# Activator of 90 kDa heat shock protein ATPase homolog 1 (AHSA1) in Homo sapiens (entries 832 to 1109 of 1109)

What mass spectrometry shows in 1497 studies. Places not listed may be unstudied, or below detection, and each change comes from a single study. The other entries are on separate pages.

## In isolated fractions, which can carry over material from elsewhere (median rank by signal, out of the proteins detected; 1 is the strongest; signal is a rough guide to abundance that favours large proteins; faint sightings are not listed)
MIA PaCa-2 cells, membranes [#130 of 2300 (1 study)]
PANC-1 cells, culture medium [#150 of 2800 (1 study)]
HEK293F cells, cytoplasm [#250 of 5700 (1 study)]
HEK293F cells, cytosol [#180 of 2900 (1 study)]
NB-EBC1 cells, plasma membrane [#250 of 5000 (1 study)]
MCF7 cells, cytosol [#120 of 810 (1 study)]
MCF7 cells, extracellular vesicles [#230 of 2600 (1 study)]
MIA PaCa-2 cells, culture medium [#240 of 2600 (2 studies, 180 to 290)]
glioblastoma cells, culture medium [#230 of 2300 (2 studies, 200 to 250)]
Ewing sarcoma xenograft tumors, plasma membrane (Homo sapiens with Mus musculus) [#230 of 1800 (1 study)]
THP-1 cells, culture medium [#240 of 2000 (1 study)]
A549 cells, culture medium [#290 of 2900 (2 studies, 270 to 310)]
C-33 A cells, cytoplasm [#260 of 2300 (1 study)]
retina, RIPA buffer extract [#400 of 4600 (1 study)]
SU-DHL-5 cells, chromatin [#350 of 3400 (1 study)]
L363 cells, cell surface [#340 of 3000 (1 study)]
RKO cells, culture medium [#290 of 2200 (1 study)]
HEK293 cells, cytosol [#300 of 2200 (2 studies, 250 to 340)]
K562 cells, lysosomal insoluble fraction [#380 of 3600 (1 study)]
KG-1a cells, SMA-resistant membranes [#330 of 2700 (1 study)]
SHEP21N cells, membranes [#370 of 3200 (1 study)]
PC-3 cells, extracellular vesicles [#400 of 3600 (1 study)]
HEK293 cells, culture medium [#340 of 2500 (1 study)]
Huh7 cells, cytoplasm [#510 of 5700 (1 study)]
HepG2 cells, culture medium [#220 of 1100 (1 study)]
IMR-90 cells, soluble fraction [#570 of 7100 (1 study)]
prostate cancer cells, culture medium [#410 of 3600 (2 studies, 97 to 720)]
pancreatic cancer cells, culture medium [#250 of 1300 (1 study)]
fibroblasts, cytosol (Homo sapiens with Murine respirovirus) [#540 of 5900 (1 study)]
lung cancer cell lines, culture medium [#450 of 4100 (1 study)]
HCC4018 cells, culture medium [#270 of 1500 (1 study)]
HEK293 cells, polysome fractions 9-10 [#390 of 2900 (1 study)]
MEG-01 cells, secretome [#350 of 2300 (1 study)]
MDA-MB-231 cells, nucleus [#500 of 4600 (1 study)]
NBL-S cells, plasma membrane [#510 of 4800 (1 study)]
Huh7 cells, culture medium [#280 of 1400 (1 study)]
BEAS-2B cells, cytoplasm [#460 of 3800 (1 study)]
fibroblasts, cytosol [#580 of 6100 (1 study)]
LS1034 cells, culture medium [#570 of 5700 (1 study)]
adipose-derived mesenchymal stromal cells, culture medium [#480 of 3700 (2 studies, 110 to 850)]
neuroblastoma xenograft, plasma membrane [#510 of 4300 (1 study)]
THP-1 macrophages, lipid droplets [#310 of 1600 (1 study)]
HCT116 cells, cytoplasm [#430 of 3000 (2 studies, 310 to 540)]
U937 cells, culture medium [#360 of 2100 (1 study)]
MDA-MB-231 cells, culture medium [#380 of 2300 (4 studies, 120 to 480)]
WI-26 fibroblasts, culture medium [#350 of 2000 (1 study)]
HEK293 cells, soluble fraction [#520 of 4300 (1 study)]
engineered vascular tissue, ECM-enriched extract (guanidine) [#730 of 7800 (1 study)]
HEK293T cells, FUS droplets [#400 of 2400 (1 study)]
HCT116 cells, culture medium [#410 of 2400 (2 studies, 310 to 500)]
foreskin fibroblasts, cytoplasm [#640 of 5900 (1 study)]
T128 cells, cell surface [#440 of 2800 (1 study)]
iPSC-derived cardiomyocytes, culture medium [#330 of 1500 (1 study)]
pancreatic cancer cell lines, culture medium [#560 of 4100 (1 study)]
MDA-MB-231 cells, sheddome supernatant [#400 of 2100 (1 study)]
apoptotic bodies, extracellular vesicles [#420 of 2200 (1 study)]
MHCC97L cells, culture medium [#290 of 1100 (1 study)]
RPMI 8226 cells, cell surface [#520 of 3400 (1 study)]
3D bone model, culture medium [#420 of 2300 (1 study)]
SH-SY5Y cells, plasma membrane [#610 of 4600 (1 study)]
A431 cells, culture medium [#310 of 1100 (1 study)]
brain microvascular endothelial cells, culture medium [#380 of 1700 (1 study)]
BLaER1 cells, chromatin [#650 of 4800 (1 study)]
K562 cells, NP-40-soluble fraction [#690 of 5400 (1 study)]
ARH-77 cells, cell surface [#470 of 2500 (1 study)]
pancreatic cancer stem cells, culture medium [#360 of 1400 (1 study)]
cerebral cortex, synaptoneurosomes [#710 of 5400 (1 study)]
HEK293T cells, microsomes [#780 of 6400 (1 study)]
NGP cells, plasma membrane [#740 of 5500 (1 study)]
engineered vascular tissue, soluble extract [#920 of 8100 (1 study)]
fibroblasts, culture medium [#380 of 1300 (1 study)]
Kelly cells, plasma membrane [#610 of 3400 (1 study)]
Jurkat cells, extracellular vesicles [#670 of 4100 (2 studies, 310 to 1000)]
Man-13 embryonic stem cells, culture medium [#500 of 2300 (1 study)]
cancer-associated fibroblasts, culture medium [#680 of 4100 (1 study)]
brain microvascular endothelial cells, extracellular vesicles [#510 of 2200 (2 studies, 440 to 580)]
KM12L4a cells, culture medium [#570 of 2700 (1 study)]
frontal cortex, sarkosyl-insoluble fraction [#500 of 2100 (1 study)]
MM.1S cells, cell surface [#590 of 2900 (1 study)]
colorectal cancer cell lines, culture medium [#720 of 4100 (1 study)]
NLF cells, plasma membrane [#740 of 4300 (1 study)]
MDS-L cells, nucleus [#560 of 2400 (1 study)]
IMR-5 cells, plasma membrane [#780 of 4500 (1 study)]
LNCaP cells, extracellular vesicles [#720 of 3800 (1 study)]
JEG-3 cells, extracellular vesicles [#470 of 1600 (1 study)]
HCT116 cells, membranes [#650 of 3100 (2 studies, 590 to 700)]
MDA-MB-231 cells, mitochondria [#540 of 2100 (1 study)]
MDA-MB-231 cells, cytosol [#770 of 4200 (1 study)]
HCT116 cells, nucleus [#700 of 3500 (1 study)]
HIPEC cells, extracellular vesicles (Homo sapiens with Human betaherpesvirus 5) [#570 of 2300 (1 study)]
SW480 cells, culture medium [#870 of 5100 (1 study)]
fetal cortex cerebroids, soluble ECM fraction [#640 of 2800 (1 study)]
HIPEC cells, extracellular vesicles [#580 of 2200 (1 study)]
A549 cells, late endosomes (Homo sapiens with Influenza A virus) [#1000 of 7200 (1 study)]
SK-N-AS cells, plasma membrane [#810 of 4400 (1 study)]
colorectal cancer organoids, culture medium [#750 of 3700 (1 study)]
P493-6 cells, membranes [#640 of 2700 (1 study)]
HEK293T cells, extracellular vesicles [#800 of 4200 (1 study)]
KE-37 cells, centrosomes [#680 of 3000 (1 study)]
SK-N-BE(2)-C cells, plasma membrane [#880 of 4900 (1 study)]
LoVo cells, culture medium [#580 of 2100 (1 study)]
AMO-1 cells, cell surface [#650 of 2600 (3 studies, 300 to 850)]
spinal cord, synaptoneurosomes [#940 of 5500 (1 study)]
pancreatic stellate cells, culture medium [#580 of 2100 (1 study)]
HEK293 cells, polysome fractions 11-20 [#600 of 2300 (1 study)]
HS-5 cells, culture medium [#560 of 1900 (1 study)]
pancreatic cancer cell lines, cell surface [#760 of 3600 (1 study)]
HEK293T cells, lysosomes [#650 of 2600 (1 study)]
SiHa cells, cytoplasm [#610 of 2200 (1 study)]
NCI-H358 tumoroids, extracellular matrix extract [#660 of 2500 (1 study)]
myotubes, culture medium [#660 of 2500 (1 study)]
iPSC-derived motor neurons, synaptosomes [#790 of 3300 (1 study)]
HD-MB03 cells, nucleus [#640 of 2200 (1 study)]
H1299 cells, nuclear inclusions [#800 of 3300 (1 study)]
BV-173 cells, cell surface [#720 of 2500 (1 study)]
LAPC-4 cells, extracellular vesicles [#1100 of 5600 (1 study)]
A549 cells, early endosomes (Homo sapiens with Influenza A virus) [#1300 of 7400 (1 study)]
HEK293 cells, exported nanoparticle-condensate complexes [#750 of 2500 (1 study)]
Expi293F cells, extracellular vesicles [#800 of 2900 (1 study)]
angular gyrus, Sarkosyl-soluble fraction [#960 of 4000 (1 study)]
EBV B lymphoblastoid cells, cell surface [#800 of 2700 (1 study)]
white matter, extracellular vesicles [#940 of 3500 (1 study)]
U2OS cells, nucleus [#910 of 3100 (1 study)]
HBEC34-KT cells, culture medium [#1200 of 5000 (1 study)]
U2OS cells, mitochondrial membranes [#1000 of 3600 (1 study)]
bronchial epithelial cells, mucus [#1100 of 4000 (1 study)]
16HBE14o- cells, microvesicles [#1100 of 3800 (1 study)]
U2OS cells, mitochondria-enriched membranes [#1100 of 3900 (1 study)]
angular gyrus, sarkosyl-insoluble fraction [#1100 of 4000 (1 study)]
nasal epithelial cells, mucus [#1100 of 4000 (1 study)]
fibroblasts, organelles (Homo sapiens with Murine respirovirus) [#1500 of 6700 (1 study)]
rhabdomyosarcoma cells, membranes [#1200 of 4500 (1 study)]
hippocampus, RIPA buffer extract [#1200 of 4200 (1 study)]
HEK293 cells, nucleoplasm [#1200 of 4000 (1 study)]
PC-3 cells, membranes [#1300 of 4600 (1 study)]
fibroblasts, organelles [#1600 of 6700 (1 study)]
IMR-90 cells, insoluble fraction [#2000 of 7300 (1 study)]

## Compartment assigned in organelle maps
cytosol [U2OS cells, NCI-H2009 cells, Flp-In 293 cells, HEK293 cells, SGBS adipocytes, SGBS preadipocytes, THP-1 cells, iNeurons, iPSC-CMs, CFBE41o- cells, A549 cells]

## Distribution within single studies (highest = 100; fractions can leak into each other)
RKO cells 100, induced pluripotent stem cells 24, HT-29 cells 18
RS4;11 cells 100, KG-1a cells 82, KG-1 cells 69, MM6 cells 69, down to PLB-985 cells 22
TANOUE cells 100, NALM-16 cells 78, Jurkat cells 70, A3 cells 67, down to SUP-B15 cells 40
HCT116 cells 100, U2OS cells 84, HEK293T cells 72, RPE1 cells 52
A431 cells 100, NCI-H1975 cells 70, NCI-H2030 cells 68, SK-MEL-2 cells 46, down to K562 cells 19
SW1990 cells 100, Panc 10.05 cells 76, HPAC cells 52, PANC-1 cells 43, down to MIA PaCa-2 cells 38
PH5CM-LTb1 cells 100, PH5CH cells 79, PH5CH-LTm cells 77, Huh7 cells 75, down to HLF cells 44
PANC-1 cells 100, PANC-1 and stellate cell co-culture 58, pancreatic stellate cells 22
NIH:OVCAR-3 cells 100, IGROV1 cells 77, A2780 cells 65, ES-2 cells 60, down to KURAMOCHI cells 34
bone marrow reticulocytes 100, reticulocytes 59, red blood cells 20
fractions of neural stem cells: cytosol 100, whole 95, nucleus 24
fractions of HEK293T cells: whole 100, microsomes 84, REEP5-positive ER membrane vesicles 43
fractions of MDA-MB-231 cells: blebbisomes 100, motile vesicles 77, small extracellular vesicles 60, large extracellular vesicles 45

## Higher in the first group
PeS-9 (4 µM, 48 h) vs DMSO vehicle [human 22Rv1 prostate cancer cells]: 1.6x (n=3)
22Rv1 prostate cancer cells vs benign RWPE-1 cells, both in MEM [human 22Rv1 prostate cancer cells vs human RWPE-1 benign prostate epithelial cells]: 1.7x (n=3)
PR8 wild-type influenza A virus infection vs mock [human A549 cells]: 1.5x (n=6)
NS1 G184R vs NS1 G184 virus (F103/M106 background) [human A549 cells]: 1.7x (n=6)
EBV infection (2 days) vs uninfected [primary B cells isolated from human peripheral blood and cultured]: 2.1x (n=3)
EBV infection (4 days) vs uninfected [primary B cells isolated from human peripheral blood and cultured]: 2.4x (n=3)
EBV infection (7 days) vs uninfected [primary B cells isolated from human peripheral blood and cultured]: 2.1x (n=3)
EBV infection (14 days) vs uninfected [primary B cells isolated from human peripheral blood and cultured]: 1.9x (n=3)
EBV infection (28 days) vs uninfected [primary B cells isolated from human peripheral blood and cultured]: 1.7x (n=3)
triple-negative breast tumor vs matched adjacent non-tumor tissue [surgically resected breast tissue from patients with triple-negative breast cancer]: 1.6x (n=9)
SARS-CoV-2 infection (24 h) vs mock [human Calu-3 cells]: 2.1x (n=3)
48 h after BCR stimulation vs before stimulation [primary chronic lymphocytic leukemia B cells from peripheral blood of patients, cultured ex vivo]: 1.9x (n=6)
96 h after BCR stimulation vs before stimulation [primary chronic lymphocytic leukemia B cells from peripheral blood of patients, cultured ex vivo]: 2.2x (n=6)
17-AAG vs DMSO, in wild-type cells [human cultured cell line]: 1.6x (n=3)
17-AAG vs DMSO, in CHIP knockout cells [human cultured cell line]: 1.7x (n=3)
CSC-enriched spheroids in serum-free 3D culture vs adherent parental cells in serum-containing medium [human HCT116 colorectal cancer cells]: 2.1x (n=3)
Httex1 72Q-GFP vs GFP alone [urea-soluble insoluble fraction of human HEK293 cells transfected with huntingtin exon 1 constructs]: 2.4x (n=3)
MG132 vs DMSO in complete medium [human HEK293T cells]: 1.7x (n=4)
MG132 vs DMSO in cysteine-free medium [human HEK293T cells]: 2.8x (n=4)
elesclomol with CuCl2 vs vehicle (DMSO) [human HT-1080 fibrosarcoma cells]: 1.3x (n=3)
SARS-CoV infection (24 h) vs mock [human Huh7 hepatoma cells]: 1.4x (n=3)
DMAG-17 (3 days) vs untreated [proliferative early-passage human IMR90 lung fibroblasts]: 2.2x (n=3)
chronic BRAF-inhibitor resistant vs parental, both DMSO-treated [human K029A melanoma cells]: 1.8x (n=3)
ATP6V1E1 knockdown vs non-targeting control [lysosomes isolated by Lyso-IP from human K562 CRISPRi cells (total lysosomal extract)]: 1.5x (n=3)
imatinib-resistant ImR vs parental K562, both drug-free [human K562 chronic myeloid leukemia cells and their imatinib-resistant derivative ImR]: 1.6x (n=4)
hepatocellular carcinoma tumor vs adjacent non-tumor tissue [liver tissue from patients with hepatocellular carcinoma]: 1.7x (n=124)
lymphocyte-rich hepatocellular carcinoma vs adjacent normal tissue [formalin-fixed paraffin-embedded liver tissue from patients with hepatocellular carcinoma]: 1.6x (n=13)
LNCaP prostate cancer cells vs benign RWPE-1 cells, both in MEM [human LNCaP prostate cancer cells vs human RWPE-1 benign prostate epithelial cells]: 1.7x (n=3)
U266 EVs vs MM.1s EVs [extracellular vesicles from human U266 multiple myeloma cells vs extracellular vesicles from human MM.1s multiple myeloma cells]: 2.4x (n=3)

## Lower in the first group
term vs second trimester gestation [extracellular vesicles isolated from human amniotic fluid]: 1.6x (n=6)
osteogenic induction for 14 days vs growth medium (day 0), mock control cells [human ASC/TERT1 adipose-derived mesenchymal stem cells carrying an empty vector]: 1.6x (n=3)
osteogenic induction for 14 days vs growth medium (day 0), control shRNA cells [human ASC/TERT1 adipose-derived mesenchymal stem cells carrying a control shRNA vector]: 1.6x (n=3)
adipogenic differentiation (14 days) vs undifferentiated [human bone marrow-derived mesenchymal stromal cells expanded in culture]: 1.7x (n=5)
cortical organoids (BrainPhys medium) vs undifferentiated iPSCs [10-week cortical organoids differentiated from human induced pluripotent stem cells vs human induced pluripotent stem cells (UCLiOO017-A-1 line)]: 2.3x (n=3)
embryoid bodies vs iPSCs [embryoid bodies differentiated from human hi12 iPSCs vs human hi12 induced pluripotent stem cells]: 1.4x (n=3)
cerebral amyloid angiopathy vs non-demented controls (Braak 0-3) [frontal cortex tissue homogenates from human donors]: 1.6x (n=5)
gefitinib-resistant HCC827/GR vs parental HCC827 [human HCC827 lung adenocarcinoma cells]: 2.1x (n=3)
MRPS27 knockout vs wild type [human HEK293 cells]: 1.8x (n=4)
TSPAN3 overexpression vs CD63 overexpression [extracellular vesicles from human HEK-293T cells]: 1.9x (n=3)
day 12 of hepatogenic differentiation vs day 0 undifferentiated [human induced pluripotent stem cells undergoing hepatogenic differentiation]: 2.2x (n=4)
day 12 of HC3X differentiation vs day 0 undifferentiated [human induced pluripotent stem cells undergoing hepatogenic differentiation]: 2.8x (n=4)
day 20 of HC3X differentiation vs day 0 undifferentiated [human induced pluripotent stem cells undergoing hepatogenic differentiation]: 3.2x (n=4)
induced hepatocytes vs iPSCs, both control [induced hepatocytes differentiated from human iPSCs in culture vs human induced pluripotent stem cells]: 1.9x (n=5)
day 4 vs day 0 of neuronal differentiation [H9 human embryonic stem cells differentiating into induced neurons by NGN2 induction]: 1.5x (n=2)
day 6 vs day 0 of neuronal differentiation [H9 human embryonic stem cells differentiating into induced neurons by NGN2 induction]: 1.7x (n=2)
day 8 vs day 0 of neuronal differentiation [H9 human embryonic stem cells differentiating into induced neurons by NGN2 induction]: 1.5x (n=2)
day 10 vs day 0 of neuronal differentiation [H9 human embryonic stem cells differentiating into induced neurons by NGN2 induction]: 1.4x (n=2)
day 12 vs day 0 of neuronal differentiation [H9 human embryonic stem cells differentiating into induced neurons by NGN2 induction]: 1.3x (n=2)
day 7 of neuronal differentiation vs undifferentiated iPSCs [human KOLF2.1J iPSCs differentiated into neurons in culture]: 1.7x (n=5)
day 5 vs day 3 of doxycycline-induced NGN3 differentiation [human NGN3-inducible iPSC-derived neurons (NGN3m line) differentiated in culture]: 1.5x (n=3)
day 7 of differentiation vs day 0 iPSCs [human Ff-I01 iPSCs differentiated into hepatocyte-like cells in 2D culture]: 1.9x (n=3)
day 9 of differentiation vs day 0 iPSCs [human Ff-I01 iPSCs differentiated into hepatocyte-like cells in 2D culture]: 1.7x (n=3)
day 11 of differentiation vs day 0 iPSCs [human Ff-I01 iPSCs differentiated into hepatocyte-like cells in 2D culture]: 2.5x (n=3)
day 13 of differentiation vs day 0 iPSCs [human Ff-I01 iPSCs differentiated into hepatocyte-like cells in 2D culture]: 3x (n=3); this study has 2 more such comparisons
apical-out suspension culture vs Matrigel culture, both in differentiation medium for 6 days [human jejunal enteroids derived from adult stem cells]: 1.8x (n=4)
PMA vs untreated, in SNORD127-inactivated cells [human K562 cells with SNORD127 gene inactivated]: 1.6x (n=3)
day 15 of differentiation vs day 0, wild type [human LUHMES cells differentiated towards neurons in culture]: 1.8x (n=3)
day 21 neural stem cells vs day 0 iPSCs [3D neural stem cell spheroids derived from human SBAD2 iPSCs by neural induction vs human SBAD2 induced pluripotent stem cells]: 1.5x (n=5)
erythrocytes vs circulating reticulocytes [human erythrocytes isolated from peripheral blood vs human circulating reticulocytes isolated from peripheral blood]: 2.7x (n=4)
day 3 vs day 0 of neuronal induction, 2D culture [human ReNcell neural stem cells differentiated into neurons]: 1.6x (n=2)
day 8 vs day 0 of neuronal induction, 2D culture [human ReNcell neural stem cells differentiated into neurons]: 1.7x (n=2)
day 18 vs day 0 of neuronal induction, 2D culture [human ReNcell neural stem cells differentiated into neurons]: 1.7x (n=2)
day 3 vs day 0 of neuronal induction, 3D culture [human ReNcell neural stem cells differentiated into neurons]: 1.4x (n=2); this study has 2 more such comparisons
retinoic acid in 10% FBS for 6 days vs undifferentiated [human SH-SY5Y neuroblastoma cells]: 1.9x (n=3)
retinoic acid then retinoic acid plus TPA in 10% FBS for 6 days vs undifferentiated [human SH-SY5Y neuroblastoma cells]: 1.7x (n=3)
retinoic acid in 3% FBS for 6 days vs undifferentiated [human SH-SY5Y neuroblastoma cells]: 1.7x (n=3)
FB23-2 (8 µM, 24 h) vs DMSO [patient-derived SU-DIPGXIII diffuse midline glioma cells]: 1.9x (n=3)
oxaliplatin vs untreated, both with scramble siRNA [human SW620 colorectal cancer cells]: 2.1x (n=3)
oxaliplatin vs untreated, both with OGT knockdown [human SW620 colorectal cancer cells]: 2.5x (n=3)
PMA-differentiated M0 macrophages vs undifferentiated THP-1 monocytes [PMA-differentiated human THP-1 macrophages vs human THP-1 cells]: 2.1x (n=3)
DON vs untreated [human U1 promonocytic cells latently infected with HIV-1]: 1.4x (n=3)
DON plus prostratin vs untreated [human U1 promonocytic cells latently infected with HIV-1]: 1.3x (n=3)
DON vs untreated [human U937 promonocytic cells]: 1.3x (n=3)
DON plus prostratin vs untreated [human U937 promonocytic cells]: 1.4x (n=3)

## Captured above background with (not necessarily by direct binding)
FLAG-RSK3 pull-down vs empty FLAG vector pull-down [anti-FLAG pull-downs from human 293GP cells]: quantified only in FLAG-RSK3 (n=3)
HA-ATL3 pull-down vs HA tag alone, mock-infected [anti-HA pull-downs from human A549 cells constitutively expressing HA-tagged proteins]: quantified only in ATL3 mock (n=4)
p62 pull-down vs IgG control, untreated cells [anti-p62 immunoprecipitates from human A549 cells vs IgG control immunoprecipitates from human A549 cells]: 3.7x (n=4)
nanoparticle set A enrichment vs no nanoparticles [human cerebrospinal fluid peptides in the flow-through of mixed-mode anion exchange glycopeptide enrichment]: quantified only in Nanoparticle A (n=2)
nanoparticle set B enrichment vs no nanoparticles [human cerebrospinal fluid peptides in the flow-through of mixed-mode anion exchange glycopeptide enrichment]: quantified only in Nanoparticle B (n=2)
alkyne probe ABP816 pull-down vs DMSO [streptavidin pull-downs of probe-labelled HEK293 cell lysate]: quantified only in Probe ABP816 (n=3)
full-length MAGOH pull-down vs anti-FLAG control [anti-FLAG pull-downs from human HEK-293 cells]: quantified only in MAGOH full length (n=3)
MAGOH-Δ37 pull-down vs anti-FLAG control [anti-FLAG pull-downs from human HEK-293 cells]: quantified only in MAGOH-Δ37 (n=3)
anti-CCT3 IP vs mock IgG IP, nuclear fraction [pull-downs from the nuclear fraction of DSP-crosslinked human HEK293-F cells]: quantified only in nucleus CCT3 (n=4)
anti-FLAG pull-down of 3xFLAG-RIPK2 vs IgG control pull-down [immunoprecipitates from RIPK2-knockout human HEK293T cells transfected with RIPK2 constructs]: 3x (n=4)
anti-FLAG pull-down of cytoplasmic (NES) 3xFLAG-RIPK2 vs IgG control pull-down [immunoprecipitates from RIPK2-knockout human HEK293T cells transfected with RIPK2 constructs]: 2.9x (n=4)
HA-NS1 (F103/M106, G184) pull-down vs untransfected control [anti-HA pull-downs from human HEK293T cells]: 2.1x (n=4)
FLAG-USP19 pull-down vs FLAG-MXRA8 pull-down [anti-FLAG pull-downs from human HEK293T cells]: 3.6x (n=4)
Flag-p62 pull-down vs empty vector pull-down [anti-Flag pull-downs from human HEK293T cells]: 120x (n=3)
TOMM22-FLAG pull-down vs empty vector pull-down [anti-FLAG pull-downs from mitochondria of human HEK293T cells]: 23x (n=4)
NUDT5-3xFlag pull-down vs untagged control pull-down [anti-FLAG pull-downs from human HEK293T cells]: 14x (n=3, technical repeats)
NUDT5 Y74F-3xFlag pull-down vs untagged control pull-down [anti-FLAG pull-downs from human HEK293T cells]: 12x (n=3, technical repeats)
IRE1β-TurboID vs V5-TurboID control, both with DMSO [streptavidin pull-downs of biotinylated proteins from human HMC-1.2 mast cell leukemia cells expressing IRE1β-TurboID vs streptavidin pull-downs of biotinylated proteins from human HMC-1.2 mast cell leukemia cells expressing V5-TurboID]: 2x (n=3)
FLAG-YAP S127A pull-down vs GFP control pull-down [anti-FLAG pull-downs from human umbilical vein endothelial cells (HUVECs) transduced with adenovirus]: quantified only in YAP bait (n=3)
StcE E447D pull-down vs unenriched lysate [StcE E447D mucin pull-downs from human K562 leukemia cell lysate vs human K562 leukemia cell lysate]: 7x (n=3)
IFNAR2-TurboID vs Lyn11-GFP-TurboID, both with IFN-α2 for 20 min [streptavidin pull-downs of biotinylated proteins from human MRC-5/hTERT lung fibroblasts expressing TurboID fusions]: 2.3x (n=3)
anti-BOLL pull-down vs IgG control pull-down [immunoprecipitates from oocyte-like cells differentiated from human H9 embryonic stem cells with BMP4 and BOLL overexpression]: 3.2x (n=2)

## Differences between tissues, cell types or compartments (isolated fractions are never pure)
immune-enriched vs tumor-enriched cellular neighborhood [archival FFPE triple-negative breast cancer tissue, laser-microdissected cellular neighborhoods]: 1.7x lower (n=4)
P1 subpopulation vs unfractionated bulk sEVs [Homo sapiens cardiac progenitor cells extracellular vesicles]: 2x lower (n=4)
P1 vs P2 subpopulation [small extracellular vesicles from human cardiac progenitor cell cultures, SEC-separated]: 2x lower (n=4)
nucleus vs cytosol, resting cells [Homo sapiens CD4+ T cells]: 4.8x lower (n=3)
membrane/organelle fraction vs cytosol, resting cells [Homo sapiens CD4+ T cells]: 3.7x lower (n=3)
isolated cerebral vessels vs bulk cortical tissue [cortical brain tissue of healthy adult humans]: 5.2x lower (n=4)
nucleus vs cytoplasm in mock-infected cells [Homo sapiens cultured cells]: 7.6x lower (n=4)
FOXJ1-positive vs FOXJ1-negative epithelium [laser-microdissected epithelial cells from human fallopian tube lesions and high-grade serous carcinoma]: 1.8x higher (n=25)
fibroblasts vs embryonic stem cells [Homo sapiens]: 2.3x lower (n=3)
nuclear vs cytoplasmic fraction, mock-infected [Homo sapiens foreskin fibroblasts]: 7x lower (n=3)
nuclear fraction vs cytoplasmic fraction [Homo sapiens HEK293F cells]: 9.1x lower (n=4)
microsomes vs cell lysate [human HEK293T cells expressing cleavable epitope-tagged SEC61b]: 1.7x lower (n=3)
HLE cells vs PH5CH hepatocytes [Homo sapiens]: 1.5x lower (n=3)
neurites vs somata, wild-type ZNF804A [Homo sapiens iPSC-derived cortical neurons]: 2x higher (n=5)
KURAMOCHI vs OVSAHO cells [Homo sapiens]: 1.7x lower (n=6)
KURAMOCHI vs NIHOVCAR3 cells [Homo sapiens]: 2.9x lower (n=6)
liver sinusoidal endothelial cells vs hepatocytes [Homo sapiens]: 5.4x higher (n=3)
nucleus vs whole cell input [human neural stem cells]: 3.4x lower (n=4)
nucleus vs cytosol [human neural stem cells]: 3.8x lower (n=4)
RKO cells vs iPSCs [Homo sapiens]: 4x higher (n=3)
SCC-25 cells vs HSC-6 cells [Homo sapiens]: 1.8x lower (n=3)
small extracellular vesicles vs cell lysate [human SW620 colorectal cancer cells]: 1.5x lower (n=3)

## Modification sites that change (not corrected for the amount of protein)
K194 acetylation (O95433): MS-275 (3 µM, 24 h) vs untreated [human HAP1 cells]: 1.4x higher (n=3)
K273 acetylation (O95433): HDAC3 knockout with catalytically inactive HDAC3 vs wild type [human HAP1 cells]: 1.4x lower (n=3)
K39 acetylation (O95433): HDAC3 knockout with catalytically inactive HDAC3 vs wild type [human HAP1 cells]: 1.4x lower (n=3)
S172 phosphorylation (O95433): 10% serum (10 min) vs untreated [human BT-474 cells]: 3.4x lower (n=4)
S172 phosphorylation (O95433): 10% serum (10 min) vs untreated [human cardiac myocytes (HCM) in culture]: 1.5x lower (n=4)
S172 phosphorylation (O95433): 10% serum (10 min) vs untreated [human DLD-1 cells]: 10x lower (n=4)
S172 phosphorylation (O95433): 10% serum (10 min) vs untreated [human ML-1 cells]: 4x lower (n=4)
T217 phosphorylation (O95433): RICTOR shRNA vs scrambled shRNA, both not irradiated [human ACHN kidney cancer cells with RICTOR shRNA vs human ACHN kidney cancer cells with scrambled shRNA]: 2.6x higher (n=4)
T217 phosphorylation (O95433): RICTOR shRNA vs scrambled shRNA, both after ionizing irradiation [human ACHN kidney cancer cells with RICTOR shRNA vs human ACHN kidney cancer cells with scrambled shRNA]: 3.8x higher (n=4)